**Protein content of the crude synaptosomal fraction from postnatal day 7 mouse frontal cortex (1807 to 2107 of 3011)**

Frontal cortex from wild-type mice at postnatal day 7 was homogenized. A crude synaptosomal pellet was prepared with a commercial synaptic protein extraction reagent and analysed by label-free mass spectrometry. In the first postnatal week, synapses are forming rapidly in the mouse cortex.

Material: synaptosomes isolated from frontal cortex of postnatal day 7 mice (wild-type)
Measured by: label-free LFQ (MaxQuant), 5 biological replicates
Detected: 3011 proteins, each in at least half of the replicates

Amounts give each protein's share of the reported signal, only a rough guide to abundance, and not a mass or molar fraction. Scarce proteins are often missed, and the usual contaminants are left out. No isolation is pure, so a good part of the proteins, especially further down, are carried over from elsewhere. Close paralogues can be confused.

Impdh2 (Inosine-5'-monophosphate dehydrogenase 2) [P24547]: 67 ppm; Tmem65 (Transmembrane protein 65) [Q4VAE3]: 67 ppm; Ankfy1 (Rabankyrin-5) [Q810B6]: 67 ppm; Yes1 (Tyrosine-protein kinase Yes) [Q04736]: 67 ppm; H1-3 (Histone H1.3) [P43277]: 67 ppm, found in 4 of 5; Islr2 (Immunoglobulin superfamily containing leucine-rich repeat protein 2) [Q5RKR3]: 67 ppm; Oxsr1 (Serine/threonine-protein kinase OSR1) [Q6P9R2]: 67 ppm, found in 4 of 5; Rabep1 (Rab GTPase-binding effector protein 1) [O35551]: 67 ppm; Eif3k (Eukaryotic translation initiation factor 3 subunit K) [Q9DBZ5]: 67 ppm; Yme1l1 (ATP-dependent zinc metalloprotease YME1L1) [O88967]: 67 ppm.
Ago2 (Protein argonaute-2) [Q8CJG0]: 67 ppm; Camkk2 (Calcium/calmodulin-dependent protein kinase kinase 2) [Q8C078]: 67 ppm; Sbf1 (Myotubularin-related protein 5) [Q6ZPE2]: 67 ppm; Cnbp (CCHC-type zinc finger nucleic acid binding protein) [P53996]: 67 ppm, found in 3 of 5; Lamp2 (Lysosome-associated membrane glycoprotein 2) [P17047]: 67 ppm; RtcA (RNA 3'-terminal phosphate cyclase) [Q9D7H3]: 67 ppm; Cntn6 (Contactin-6) [Q9JMB8]: 67 ppm; Elfn2 (Protein phosphatase 1 regulatory subunit 29) [Q68FM6]: 67 ppm; Srsf7 (Serine/arginine-rich splicing factor 7) [Q8BL97]: 66 ppm, found in 3 of 5; Sv2b (Synaptic vesicle glycoprotein 2B) [Q8BG39]: 66 ppm.
Rae1 (mRNA export factor) [Q8C570]: 66 ppm; Myo6 (Unconventional myosin-VI) [Q64331]: 66 ppm; Pdcd6ip (Programmed cell death 6-interacting protein) [Q9WU78]: 66 ppm; Alyref (THO complex subunit 4) [O08583]: 66 ppm; Clns1a (Methylosome subunit pICln) [Q61189]: 66 ppm; Btbd8 (BTB/POZ domain-containing protein 8) [D3YUB6]: 66 ppm; Tmem43 (Transmembrane protein 43) [Q9DBS1]: 66 ppm; Cops5 (COP9 signalosome complex subunit 5) [O35864]: 66 ppm; Hspa13 (Heat shock 70 kDa protein 13) [Q8BM72]: 66 ppm; Gps1 (COP9 signalosome complex subunit 1) [Q99LD4]: 66 ppm.
Grpel1 (GrpE protein homolog 1, mitochondrial) [Q99LP6]: 66 ppm; Stk24/Stk25 (Serine/threonine-protein kinase 24) [Q99KH8]: 66 ppm; Slc38a3 (Sodium-coupled neutral amino acid transporter 3) [Q9DCP2]: 66 ppm; Ptpra (Receptor-type tyrosine-protein phosphatase alpha) [P18052]: 66 ppm; Septin3 (Neuronal-specific septin-3) [Q9Z1S5]: 66 ppm, found in 4 of 5; Usp10 (Ubiquitin carboxyl-terminal hydrolase 10) [P52479]: 65 ppm; Carm1 (Histone-arginine methyltransferase CARM1) [Q9WVG6]: 65 ppm; H1-2 (Histone H1.2) [P15864]: 65 ppm, found in 4 of 5; Gba1 (Lysosomal acid glucosylceramidase) [P17439]: 65 ppm; Bpnt2 (Golgi-resident adenosine 3',5'-bisphosphate 3'-phosphatase) [Q80V26]: 65 ppm.
Tmem181a (Transmembrane protein 181A) [Q3U3W2]: 65 ppm, found in 4 of 5; Blvrb (Flavin reductase (NADPH)) [Q923D2]: 65 ppm, found in 4 of 5; Nectin2 (Nectin-2) [P32507]: 65 ppm; Ppp1r21 (Protein phosphatase 1 regulatory subunit 21) [Q3TDD9]: 65 ppm; Endod1 (Endonuclease domain-containing 1 protein) [Q8C522]: 65 ppm; Lzic (Protein LZIC) [Q8K3C3]: 65 ppm; Svop (Synaptic vesicle 2-related protein) [Q8BFT9]: 65 ppm; Vps26a (Vacuolar protein sorting-associated protein 26A) [P40336]: 65 ppm; Washc2 (WASH complex subunit 2) [Q6PGL7]: 65 ppm, found in 4 of 5; Srr (Serine racemase) [Q9QZX7]: 65 ppm.
Clpp (ATP-dependent Clp protease proteolytic subunit, mitochondrial) [O88696]: 64 ppm; Ptpn11 (Tyrosine-protein phosphatase non-receptor type 11) [P35235]: 64 ppm; Eml1 (Echinoderm microtubule-associated protein-like 1) [Q05BC3]: 64 ppm; Tmem33 (Transmembrane protein 33) [Q9CR67]: 64 ppm; Kiaa0513 (Uncharacterized protein KIAA0513) [Q8R0A7]: 64 ppm; Mrps35 (Small ribosomal subunit protein mS35) [Q8BJZ4]: 64 ppm; Ap3m2 (AP-3 complex subunit mu-2) [Q8R2R9]: 64 ppm; Ids (Iduronate 2-sulfatase) [Q08890]: 64 ppm; Taok1 (Serine/threonine-protein kinase TAO1) [Q5F2E8]: 64 ppm, found in 4 of 5; Agpat3 (1-acyl-sn-glycerol-3-phosphate acyltransferase gamma) [Q9D517]: 64 ppm.
Dctn3 (Dynactin subunit 3) [Q9Z0Y1]: 64 ppm; Ubxn4 (UBX domain-containing protein 4) [Q8VCH8]: 64 ppm, found in 4 of 5; Eef1e1 (Eukaryotic translation elongation factor 1 epsilon-1) [Q9D1M4]: 64 ppm, found in 3 of 5; Cnksr2 (Connector enhancer of kinase suppressor of ras 2) [Q80YA9]: 63 ppm; Hmgcr (3-hydroxy-3-methylglutaryl-coenzyme A reductase) [Q01237]: 63 ppm; Stx16 (Syntaxin-16) [Q8BVI5]: 63 ppm; Ptpn1 (Tyrosine-protein phosphatase non-receptor type 1) [P35821]: 63 ppm; Camsap1 (Calmodulin-regulated spectrin-associated protein 1) [A2AHC3]: 63 ppm; Adam23 (Disintegrin and metalloproteinase domain-containing protein 23) [Q9R1V7]: 63 ppm; Crkl (Crk-like protein) [P47941]: 63 ppm.
Coa7 (Cytochrome c oxidase assembly factor 7) [Q921H9]: 63 ppm; Pdk1 ([Pyruvate dehydrogenase (acetyl-transferring)] kinase isozyme 1, mitochondrial) [Q8BFP9]: 63 ppm; Ctsl (Procathepsin L) [P06797]: 63 ppm; Hnrnpll (Heterogeneous nuclear ribonucleoprotein L-like) [Q921F4]: 63 ppm; Naa30 (N-alpha-acetyltransferase 30) [Q8CES0]: 63 ppm; Chp1 (Calcineurin B homologous protein 1) [P61022]: 63 ppm, found in 4 of 5; Bsn (Protein bassoon) [O88737]: 62 ppm; Uba5 (Ubiquitin-like modifier-activating enzyme 5) [Q8VE47]: 62 ppm; Vcam1 (Vascular cell adhesion protein 1) [P29533]: 62 ppm; Csnk1d (Casein kinase I isoform delta) [Q9DC28]: 62 ppm.
Ppt1 (Palmitoyl-protein thioesterase 1) [O88531]: 62 ppm; Scyl2 (SCY1-like protein 2) [Q8CFE4]: 62 ppm; Sdf2 (Stromal cell-derived factor 2) [Q9DCT5]: 62 ppm, found in 4 of 5; Sars2 (Serine--tRNA ligase, mitochondrial) [Q9JJL8]: 62 ppm; Emc3 (ER membrane protein complex subunit 3) [Q99KI3]: 62 ppm, found in 4 of 5; Hectd3 (E3 ubiquitin-protein ligase HECTD3) [Q3U487]: 62 ppm; Slc27a1 (Long-chain fatty acid transport protein 1) [Q60714]: 62 ppm, found in 4 of 5; Sparc (SPARC) [P07214]: 62 ppm; Tmed2 (Transmembrane emp24 domain-containing protein 2) [Q9R0Q3]: 62 ppm; Mrpl1 (Large ribosomal subunit protein uL1m) [Q99N96]: 62 ppm.
Chmp6 (Charged multivesicular body protein 6) [P0C0A3]: 62 ppm; Ndufaf2 (NADH dehydrogenase [ubiquinone] 1 alpha subcomplex assembly factor 2) [Q59J78]: 62 ppm; Hspbp1 (Hsp70-binding protein 1) [Q99P31]: 62 ppm; Slc16a1 (Monocarboxylate transporter 1) [P53986]: 61 ppm; Oxr1 (Oxidation resistance protein 1) [Q4KMM3]: 61 ppm; Ruvbl2 (RuvB-like 2) [Q9WTM5]: 61 ppm; Rab11fip5 (Rab11 family-interacting protein 5) [Q8R361]: 61 ppm; Dock7 (Dedicator of cytokinesis protein 7) [Q8R1A4]: 61 ppm; Galk1 (Galactokinase) [Q9R0N0]: 61 ppm; Mrps21 (Small ribosomal subunit protein bS21m) [P58059]: 61 ppm, found in 4 of 5.
Ralgapb (Ral GTPase-activating protein subunit beta) [Q8BQZ4]: 61 ppm; Sez6 (Seizure protein 6) [Q7TSK2]: 61 ppm, found in 4 of 5; Ppa2 (Inorganic pyrophosphatase 2, mitochondrial) [Q91VM9]: 61 ppm; Eif3m (Eukaryotic translation initiation factor 3 subunit M) [Q99JX4]: 61 ppm; Emc4 (ER membrane protein complex subunit 4) [Q9CZX9]: 61 ppm, found in 3 of 5; Anp32e (Acidic leucine-rich nuclear phosphoprotein 32 family member E) [P97822]: 61 ppm; Slc39a6 (Zinc transporter ZIP6) [Q8C145]: 61 ppm; Nsg1 (Neuronal vesicle trafficking-associated protein 1) [Q62092]: 61 ppm; Mtarc2 (Mitochondrial amidoxime reducing component 2) [Q922Q1]: 61 ppm; Rab33a (Ras-related protein Rab-33A) [P97950]: 61 ppm, found in 4 of 5.
Pgm3 (Phosphoacetylglucosamine mutase) [Q9CYR6]: 60 ppm; Ncstn (Nicastrin) [P57716]: 60 ppm; Nmral1 (NmrA-like family domain-containing protein 1) [Q8K2T1]: 60 ppm; Hip1 (Huntingtin-interacting protein 1) [Q8VD75]: 60 ppm, found in 3 of 5; Drg1 (Developmentally-regulated GTP-binding protein 1) [P32233]: 60 ppm; Cox7a2l (Cytochrome c oxidase subunit 7A2-like, mitochondrial) [Q61387]: 60 ppm, found in 3 of 5; Pitpnc1 (Cytoplasmic phosphatidylinositol transfer protein 1) [Q8K4R4]: 60 ppm, found in 4 of 5; Gabrg2 (Gamma-aminobutyric acid receptor subunit gamma-2) [P22723]: 60 ppm; Ech1 (Delta(3,5)-Delta(2,4)-dienoyl-CoA isomerase, mitochondrial) [O35459]: 60 ppm; Rnf14 (E3 ubiquitin-protein ligase RNF14) [Q9JI90]: 60 ppm.
Pcdh9 (Protocadherin 9) [F8VPK8]: 60 ppm, found in 4 of 5; Rabggta (Geranylgeranyl transferase type-2 subunit alpha) [Q9JHK4]: 60 ppm; Cap2 (Adenylyl cyclase-associated protein 2) [Q9CYT6]: 60 ppm; Cacna2d2 (Voltage-dependent calcium channel subunit alpha-2/delta-2) [Q6PHS9]: 60 ppm; Dhx9 (ATP-dependent RNA helicase A) [O70133]: 60 ppm; Slc9a6 (Sodium/hydrogen exchanger 6) [A1L3P4]: 60 ppm; Ufc1 (Ubiquitin-fold modifier-conjugating enzyme 1) [Q9CR09]: 60 ppm; Eea1 (Early endosome antigen 1) [Q8BL66]: 60 ppm; Gm2a (Ganglioside GM2 activator) [Q60648]: 60 ppm; Clvs2/Clvs1 (Clavesin-2) [Q8BG92]: 59 ppm.
Tsc2 (Tuberin) [Q61037]: 59 ppm; Yif1b (Protein YIF1B) [Q9CX30]: 59 ppm; Fxr1 (RNA-binding protein FXR1) [Q61584]: 59 ppm; Gucy1a1 (Guanylate cyclase soluble subunit alpha-1) [Q9ERL9]: 59 ppm; Rims1 (Regulating synaptic membrane exocytosis protein 1) [Q99NE5]: 59 ppm; Fundc2 (FUN14 domain-containing protein 2) [Q9D6K8]: 59 ppm; Atp2c1 (Calcium-transporting ATPase type 2C member 1) [Q80XR2]: 59 ppm; Nedd4l (E3 ubiquitin-protein ligase NEDD4-like) [Q8CFI0]: 59 ppm; Lactb (Serine beta-lactamase-like protein LACTB, mitochondrial) [Q9EP89]: 59 ppm; Mtor (Serine/threonine-protein kinase mTOR) [Q9JLN9]: 59 ppm.
Sphkap (A-kinase anchor protein SPHKAP) [Q6NSW3]: 59 ppm, found in 4 of 5; Fxr2 (RNA-binding protein FXR2) [Q9WVR4]: 59 ppm; Cops7a (COP9 signalosome complex subunit 7a) [Q9CZ04]: 58 ppm; Uchl3/Uchl4 (Ubiquitin carboxyl-terminal hydrolase isozyme L3) [Q9JKB1]: 58 ppm; Clstn1 (Calsyntenin-1) [Q9EPL2]: 58 ppm; Mapk8 (Mitogen-activated protein kinase 8) [Q91Y86]: 58 ppm, found in 3 of 5; Akr1e2 (1,5-anhydro-D-fructose reductase) [Q9DCT1]: 58 ppm; Ube3a (Ubiquitin-protein ligase E3A) [O08759]: 58 ppm; Gpx1 (Glutathione peroxidase 1) [P11352]: 58 ppm; Dpm1 (Dolichol-phosphate mannosyltransferase subunit 1) [O70152]: 58 ppm.
Cntnap2 (Contactin-associated protein-like 2) [Q9CPW0]: 58 ppm; Fat3 (Protocadherin Fat 3) [Q8BNA6]: 58 ppm; Agrn (Agrin) [A2ASQ1]: 58 ppm; Vps11 (Vacuolar protein sorting-associated protein 11 homolog) [Q91W86]: 58 ppm; Trappc4 (Trafficking protein particle complex subunit 4) [Q9ES56]: 58 ppm; Plgrkt (Plasminogen receptor (KT)) [Q9D3P8]: 58 ppm, found in 4 of 5; Flii (Protein flightless-1 homolog) [Q9JJ28]: 58 ppm; Tmem9b (Transmembrane protein 9B) [Q9JJR8]: 58 ppm, found in 4 of 5; Rps27l (Small ribosomal subunit protein eS27-like) [Q6ZWY3]: 58 ppm; Hagh (Hydroxyacylglutathione hydrolase, mitochondrial) [Q99KB8]: 58 ppm.
Mtss2 (Protein MTSS 2) [Q6P9S0]: 58 ppm; Gcn1 (Stalled ribosome sensor GCN1) [E9PVA8]: 58 ppm; Atp13a1 (Endoplasmic reticulum transmembrane helix translocase) [Q9EPE9]: 58 ppm; Ppp1r14b (Protein phosphatase 1 regulatory subunit 14B) [Q62084]: 58 ppm; Elmo2 (Engulfment and cell motility protein 2) [Q8BHL5]: 58 ppm; Birc6 (Dual E2 ubiquitin-conjugating enzyme/E3 ubiquitin-protein ligase BIRC6) [O88738]: 57 ppm; Hdgf (Hepatoma-derived growth factor) [P51859]: 57 ppm; Slc25a23 (Mitochondrial adenyl nucleotide antiporter SLC25A23) [Q6GQS1]: 57 ppm; Limd2 (LIM domain-containing protein 2) [Q8BGB5]: 57 ppm; Lztfl1 (Leucine zipper transcription factor-like protein 1) [Q9JHQ5]: 57 ppm, found in 4 of 5.
Ppp1r9a (Neurabin-1) [Q7TN74]: 57 ppm; Gtpbp1 (GTP-binding protein 1) [O08582]: 57 ppm; Hnrnph2 (Heterogeneous nuclear ribonucleoprotein H2) [P70333]: 57 ppm; Stxbp5 (Syntaxin-binding protein 5) [Q8K400]: 57 ppm; Cdh10 (Cadherin-10) [P70408]: 57 ppm; Sec61a1 (Protein transport protein Sec61 subunit alpha isoform 1) [P61620]: 57 ppm, found in 4 of 5; Vcl (Vinculin) [Q64727]: 57 ppm; Gng3 (Guanine nucleotide-binding protein G(I)/G(S)/G(O) subunit gamma-3) [P63216]: 57 ppm; Clip3 (CAP-Gly domain-containing linker protein 3) [B9EHT4]: 57 ppm; Iqsec1 (IQ motif and SEC7 domain-containing protein 1) [Q8R0S2]: 57 ppm.
Tmem165 (Putative divalent cation/proton antiporter TMEM165) [P52875]: 57 ppm; Rmdn3 (Regulator of microtubule dynamics protein 3) [Q3UJU9]: 57 ppm; Arhgef12 (Rho guanine nucleotide exchange factor 12) [Q8R4H2]: 56 ppm, found in 4 of 5; Bub3 (Mitotic checkpoint protein BUB3) [Q9WVA3]: 56 ppm; Osbp (Oxysterol-binding protein 1) [Q3B7Z2]: 56 ppm; Mthfd1l (Monofunctional C1-tetrahydrofolate synthase, mitochondrial) [Q3V3R1]: 56 ppm; Pcyt2 (Ethanolamine-phosphate cytidylyltransferase) [Q922E4]: 56 ppm; Vps52 (Vacuolar protein sorting-associated protein 52 homolog) [Q8C754]: 56 ppm; Nup188 (Nucleoporin NUP188) [Q6ZQH8]: 56 ppm; Lypla1 (Acyl-protein thioesterase 1) [P97823]: 56 ppm, found in 4 of 5.
Itm2c (Integral membrane protein 2C) [Q91VK4]: 56 ppm, found in 3 of 5; Pde6d (Retinal rod rhodopsin-sensitive cGMP 3',5'-cyclic phosphodiesterase subunit delta) [O55057]: 56 ppm, found in 4 of 5; Stam2 (Signal transducing adapter molecule 2) [O88811]: 56 ppm; Lonp2 (Lon protease homolog 2, peroxisomal) [Q9DBN5]: 56 ppm; Adcy5 (Adenylate cyclase type 5) [P84309]: 56 ppm, found in 4 of 5; Mark4 (MAP/microtubule affinity-regulating kinase 4) [Q8CIP4]: 55 ppm; Stk39 (STE20/SPS1-related proline-alanine-rich protein kinase) [Q9Z1W9]: 55 ppm, found in 3 of 5; Pitpnb (Phosphatidylinositol transfer protein beta isoform) [P53811]: 55 ppm; Timm9 (Mitochondrial import inner membrane translocase subunit Tim9) [Q9WV98]: 55 ppm; GOLGA7B (Golgin subfamily A member 7B) [Q9D428]: 55 ppm, found in 3 of 5.
Tapt1 (Transmembrane anterior posterior transformation protein 1) [Q4VBD2]: 55 ppm, found in 4 of 5; Tmem30a (Cell cycle control protein 50A) [Q8VEK0]: 55 ppm; Podxl2 (Podocalyxin-like protein 2) [Q8CAE9]: 55 ppm; Thnsl1 (Threonine synthase-like 1) [Q8BH55]: 55 ppm; Dip2b (Disco-interacting protein 2 homolog B) [Q3UH60]: 55 ppm; Rab33b (Ras-related protein Rab-33B) [O35963]: 55 ppm; Mrpl28 (Large ribosomal subunit protein bL28m) [Q9D1B9]: 55 ppm; Rab39b (Ras-related protein Rab-39B) [Q8BHC1]: 55 ppm; Brsk2 (Serine/threonine-protein kinase BRSK2) [Q69Z98]: 55 ppm; Nos1 (Nitric oxide synthase 1) [Q9Z0J4]: 55 ppm.
Pdcd5 (Programmed cell death protein 5) [P56812]: 55 ppm; Serpinb6 (Serpin B6) [Q60854]: 55 ppm; Cdc42bpa (Serine/threonine-protein kinase MRCK alpha) [Q3UU96]: 54 ppm; Mrpl40 (Large ribosomal subunit protein mL40) [Q9Z2Q5]: 54 ppm, found in 4 of 5; Ttc9b (Tetratricopeptide repeat protein 9B) [Q9D6E4]: 54 ppm; Srgap1 (SLIT-ROBO Rho GTPase-activating protein 1) [Q91Z69]: 54 ppm; Cul1 (Cullin-1) [Q9WTX6]: 54 ppm; Nck2 (Cytoplasmic protein NCK2) [O55033]: 54 ppm; Exoc1 (Exocyst complex component 1) [Q8R3S6]: 54 ppm; Septin8 (Septin-8) [Q8CHH9]: 54 ppm.
Adgrb3 (Adhesion G protein-coupled receptor B3) [Q80ZF8]: 54 ppm, found in 4 of 5; Rnh1 (Ribonuclease inhibitor) [Q91VI7]: 54 ppm; Eif4a3 (Eukaryotic initiation factor 4A-III) [Q91VC3]: 54 ppm; Sec24b (SEC24 homolog B, COPII coat complex component) [Q80ZX0]: 54 ppm; Nudt21 (Cleavage and polyadenylation specificity factor subunit 5) [Q9CQF3]: 54 ppm; Tenm3 (Teneurin-3) [Q9WTS6]: 54 ppm, found in 4 of 5; Cul5 (Cullin-5) [Q9D5V5]: 53 ppm; Vps35l (VPS35 endosomal protein-sorting factor-like) [Q8BWQ6]: 53 ppm; Ptprf (Receptor-type tyrosine-protein phosphatase F) [A2A8L5]: 53 ppm; Calb2 (Calretinin) [Q08331]: 53 ppm.
Pcyox1l (Prenylcysteine oxidase 1-like) [Q8C7K6]: 53 ppm; Poldip2 (Polymerase delta-interacting protein 2) [Q91VA6]: 53 ppm; Cnpy3 (Protein canopy homolog 3) [Q9DAU1]: 53 ppm; Unc13a (Protein unc-13 homolog A) [Q4KUS2]: 53 ppm; Tom1 (Target of Myb1 membrane trafficking protein) [O88746]: 53 ppm, found in 4 of 5; Mesd (LRP chaperone MESD) [Q9ERE7]: 53 ppm; Mvb12b (Multivesicular body subunit 12B) [Q6KAU4]: 53 ppm; Cntn2 (Contactin-2) [Q61330]: 53 ppm; Tppp (Tubulin polymerization-promoting protein) [Q7TQD2]: 53 ppm, found in 4 of 5; Dnajc13 (DnaJ heat shock protein family (Hsp40) member C13) [G3X922]: 53 ppm.
Srp68 (Signal recognition particle subunit SRP68) [Q8BMA6]: 52 ppm; Nudt11/Nudt10 (Diphosphoinositol polyphosphate phosphohydrolase 3-beta) [P0C028]: 52 ppm; Nt5c2 (Cytosolic purine 5'-nucleotidase) [Q3V1L4]: 52 ppm; Sorbs1 (Sorbin and SH3 domain-containing protein 1) [Q62417]: 52 ppm; Xpo7 (Exportin-7) [Q9EPK7]: 52 ppm; Phpt1 (14 kDa phosphohistidine phosphatase) [Q9DAK9]: 52 ppm, found in 3 of 5; Msn (Moesin) [P26041]: 52 ppm; Mrpl39 (Large ribosomal subunit protein mL39) [Q9JKF7]: 52 ppm; Cacnb3 (Voltage-dependent L-type calcium channel subunit beta-3) [P54285]: 52 ppm; Ptprk (Receptor-type tyrosine-protein phosphatase kappa) [P35822]: 52 ppm, found in 4 of 5.
Mast1 (Microtubule-associated serine/threonine-protein kinase 1) [Q9R1L5]: 52 ppm; Rab9a (Ras-related protein Rab-9A) [Q9R0M6]: 52 ppm; Ptk2 (Focal adhesion kinase 1) [P34152]: 52 ppm; Mcat (Malonyl-CoA-acyl carrier protein transacylase, mitochondrial) [Q8R3F5]: 52 ppm; Nme3 (Nucleoside diphosphate kinase 3) [Q9WV85]: 51 ppm, found in 4 of 5; Magi2 (Membrane-associated guanylate kinase, WW and PDZ domain-containing protein 2) [Q9WVQ1]: 51 ppm; Adgrb1 (Adhesion G protein-coupled receptor B1) [Q3UHD1]: 51 ppm; Tbc1d10b (TBC1 domain family member 10B) [Q8BHL3]: 51 ppm; Robo1 (Roundabout homolog 1) [O89026]: 51 ppm; Acbd3 (Golgi resident protein GCP60) [Q8BMP6]: 51 ppm.
Ptpro (Receptor-type tyrosine-protein phosphatase O) [E9Q612]: 51 ppm; Cyb5r1 (NADH-cytochrome b5 reductase 1) [Q9DB73]: 51 ppm; Umps (Uridine 5'-monophosphate synthase) [P13439]: 51 ppm; Dhrs13 (Dehydrogenase/reductase SDR family member 13) [Q5SS80]: 51 ppm; Mrpl49 (Large ribosomal subunit protein mL49) [Q9CQ40]: 51 ppm; Timm17b (Mitochondrial import inner membrane translocase subunit Tim17-B) [Q9Z0V7]: 51 ppm; Rdh14 (Retinol dehydrogenase 14) [Q9ERI6]: 51 ppm; Taok2 (Serine/threonine-protein kinase TAO2) [Q6ZQ29]: 51 ppm, found in 4 of 5; Ube4b (Ubiquitin conjugation factor E4 B) [Q9ES00]: 51 ppm; Scaper (S phase cyclin A-associated protein in the ER) [F8VQ70]: 50 ppm.
Hccs (Holocytochrome c-type synthase) [P53702]: 50 ppm; Map2k6 (Dual specificity mitogen-activated protein kinase kinase 6) [P70236]: 50 ppm; Picalm (Phosphatidylinositol-binding clathrin assembly protein) [Q7M6Y3]: 50 ppm; Bles03 (UPF0696 protein C11orf68 homolog) [Q8VD62]: 50 ppm, found in 4 of 5; Pip4k2c (Phosphatidylinositol 5-phosphate 4-kinase type-2 gamma) [Q91XU3]: 50 ppm, found in 4 of 5; Rbbp4 (Histone-binding protein RBBP4) [Q60972]: 50 ppm; Coro7 (Coronin-7) [Q9D2V7]: 50 ppm; Abhd11 (sn-1-specific diacylglycerol lipase ABHD11) [Q8K4F5]: 50 ppm; Vps25 (Vacuolar protein-sorting-associated protein 25) [Q9CQ80]: 50 ppm; Exoc6b (Exocyst complex component 6B) [A6H5Z3]: 50 ppm.
Gabbr2 (Gamma-aminobutyric acid type B receptor subunit 2) [Q80T41]: 50 ppm; Dnajc8 (DnaJ homolog subfamily C member 8) [Q6NZB0]: 50 ppm, found in 4 of 5; Rap1gap2 (Rap1 GTPase-activating protein 2) [Q5SVL6]: 50 ppm; Abhd17c (Alpha/beta hydrolase domain-containing protein 17C) [Q8VCV1]: 50 ppm; Itgav (Integrin alpha-V) [P43406]: 50 ppm; Ubqln1 (Ubiquilin-1) [Q8R317]: 49 ppm, found in 4 of 5; Selenof (Selenoprotein F) [Q9ERR7]: 49 ppm, found in 3 of 5; Mccc1 (Methylcrotonoyl-CoA carboxylase subunit alpha, mitochondrial) [Q99MR8]: 49 ppm; Hexb (Beta-hexosaminidase subunit beta) [P20060]: 49 ppm; Crtc1 (CREB-regulated transcription coactivator 1) [Q68ED7]: 49 ppm, found in 4 of 5.
Ubap2 (Ubiquitin-associated protein 2) [Q91VX2]: 49 ppm; Dap3 (Small ribosomal subunit protein mS29) [Q9ER88]: 49 ppm; Tra2b (Transformer-2 protein homolog beta) [P62996]: 49 ppm; Snrpa (U1 small nuclear ribonucleoprotein A) [Q62189]: 49 ppm, found in 4 of 5; Srp72 (Signal recognition particle subunit SRP72) [F8VQC1]: 49 ppm; Tkfc (Triokinase/FMN cyclase) [Q8VC30]: 49 ppm; Mest (Mesoderm-specific transcript protein) [Q07646]: 49 ppm; Lman1 (Protein ERGIC-53) [Q9D0F3]: 49 ppm; Coro2b (Coronin-2B) [Q8BH44]: 49 ppm; Snph (Syntaphilin) [Q80U23]: 49 ppm.
Fahd2a (Oxaloacetate tautomerase Fahd2a, mitochondrial) [Q3TC72]: 49 ppm.